== SREBP regulating gene protein (SPRING1), Homo sapiens [Q9H741] ==

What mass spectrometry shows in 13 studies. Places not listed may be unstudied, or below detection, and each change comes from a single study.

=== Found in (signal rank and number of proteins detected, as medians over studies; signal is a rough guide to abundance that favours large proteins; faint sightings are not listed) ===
  cerebrospinal fluid | no. 680 of 1200 (4 studies, 570 to 1000)
  bronchoalveolar lavage fluid | no. 1300 of 2000 (1 study)

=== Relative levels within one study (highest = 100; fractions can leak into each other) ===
  HCC1419 cells 100, BT-20 cells 68, MCF7 cells 58, CAL-51 cells 52, down to T47D cells 39
  SUM185PE cells 100, MDA-MB-453 cells 75, HCC1937 cells 72, MDA-MB-468 cells 63, down to HCC1599 cells 51

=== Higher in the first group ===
  10 mM FAC vs untreated [human Huh7 hepatoma cells]: 2.2× (n=4)
  10 mM FAC with copper vs untreated [human Huh7 hepatoma cells]: 2× (n=4)
  induced hepatocytes vs iPSCs, both control [induced hepatocytes differentiated from human iPSCs in culture vs human induced pluripotent stem cells]: 1.8× (n=5)
  day 7 of differentiation vs day 0 iPSCs [human Ff-I01 iPSCs differentiated into hepatocyte-like cells in 2D culture]: 3.1× (n=3)
  day 9 of differentiation vs day 0 iPSCs [human Ff-I01 iPSCs differentiated into hepatocyte-like cells in 2D culture]: 2.4× (n=3)
  day 11 of differentiation vs day 0 iPSCs [human Ff-I01 iPSCs differentiated into hepatocyte-like cells in 2D culture]: 2× (n=3)
  day 13 of differentiation vs day 0 iPSCs [human Ff-I01 iPSCs differentiated into hepatocyte-like cells in 2D culture]: 2.9× (n=3)
  day 21 of differentiation vs day 0 iPSCs [human Ff-I01 iPSCs differentiated into hepatocyte-like cells in 2D culture]: 4.2× (n=3)
  palbociclib 6 days vs 2 days [human RPE1 cells arrested in G1 with palbociclib]: 1.3× (n=3)
  palbociclib alone (enlarged) vs palbociclib plus Torin1 for 6 days [human RPE1 cells arrested in G1 with palbociclib]: 1.6× (n=3)
  enlarged cells vs contact-inhibited cells, both in palbociclib for 6 days [human RPE1 cells arrested in G1 with palbociclib]: 1.3× (n=3)

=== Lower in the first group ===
  subarachnoid hemorrhage vs control [cerebrospinal fluid from human patients]: 1.4× (n=4)
  palbociclib (7 days) vs DMSO [serum-free culture medium of human MDA-MB-231 breast cancer cells]: 1.6× (n=3)

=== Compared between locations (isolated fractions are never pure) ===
  extracellular vesicles vs input CSF [Homo sapiens cerebrospinal fluid]: 6.4× lower (n=2, technical repeats)